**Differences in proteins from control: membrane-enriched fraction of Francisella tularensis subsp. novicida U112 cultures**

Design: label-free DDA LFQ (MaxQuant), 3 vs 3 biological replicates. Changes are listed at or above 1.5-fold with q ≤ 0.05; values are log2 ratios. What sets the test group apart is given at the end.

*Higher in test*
pdpC Uncharacterized protein | +3.8, 3/3 agree, q=0.01
frgA Siderophore biosynthesis protein | +2.9, 3/3 agree, q=0.01
FTN_0131 Uncharacterized protein | +2.1, 3/3 agree, q=0.02
trxB Thioredoxin reductase | +2.1, 3/3 agree, q=0.04
FTN_1313 Uncharacterized protein | +2.0, 3/3 agree, q=0.02
cphA Cyanophycin synthetase | +1.5, 3/3 agree, q=0.03
FTN_1317 Uncharacterized protein | +1.5, 3/3 agree, q=0.04

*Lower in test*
fabZ 3-hydroxyacyl-[acyl-carrier-protein] dehydratase FabZ | -5.5, 2/2 agree, q=0.0009
mraY Phospho-N-acetylmuramoyl-pentapeptide-transferase | -2.1, 2/2 agree, q=0.04
lpxA Acyl-[acyl-carrier-protein]--UDP-N-acetylglucosamine O-acyltransferase | -2.0, 3/3 agree, q=0.03
lpxF Lipid A 4'-phosphatase | -1.7, 2/2 agree, q=0.05
ostA2 LPS-assembly protein LptD | -1.7, 3/3 agree, q=0.03
mglB Macrophage growth locus, subunit B | -1.7, 3/3 agree, q=0.04
FTN_0832 Proton-dependent oligopeptide transporter (POT) family protein, di-or tripeptide:H+ symporter | -1.5, 3/3 agree, q=0.04
FTN_1449 Penicillin-binding protein activator LpoB | -1.4, 3/3 agree, q=0.03
rpoZ DNA-directed RNA polymerase subunit omega | -1.4, 3/3 agree, q=0.05
cydA Cytochrome bd-I terminal oxidase subunit I | -1.2, 3/3 agree, q=0.04

The comparison: lpxD1 null mutant vs wild type, both at 37 °C. LpxD1 is the Francisella LpxD paralogue that adds N-linked acyl chains to lipid A, and a second paralogue, LpxD2, contributes chains of a different length. An lpxD1 null mutant and wild-type U112 were grown at the mammalian host temperature of 37 °C, and membrane-enriched fractions were compared by label-free proteomics.

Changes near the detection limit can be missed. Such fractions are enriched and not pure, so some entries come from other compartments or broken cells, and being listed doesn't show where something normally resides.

The falls concentrate on lipid A and envelope synthesis. The dehydratase FabZ, which competes with lipid A synthesis for hydroxyacyl-ACP, drops sharply, and LpxA, the lipid A 4'-phosphatase LpxF, LptD and MraY are also lower. PdpC and the siderophore protein FrgA are higher in the mutant.